**thiF – Sulfur carrier protein ThiS adenylyltransferase, Bacillus subtilis [O31619]**

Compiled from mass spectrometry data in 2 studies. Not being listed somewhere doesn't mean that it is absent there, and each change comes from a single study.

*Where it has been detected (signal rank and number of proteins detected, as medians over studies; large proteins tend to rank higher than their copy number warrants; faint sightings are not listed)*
spores and germinating cells  #690 of 1500 (1 study)

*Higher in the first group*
pellicle biofilm of Bacillus subtilis NCIB 3610 | 20 h vs 8 h of biofilm growth | 3.4x (n=3)
pellicle biofilm of Bacillus subtilis NCIB 3610 | 32 h vs 8 h of biofilm growth | 3.1x (n=3)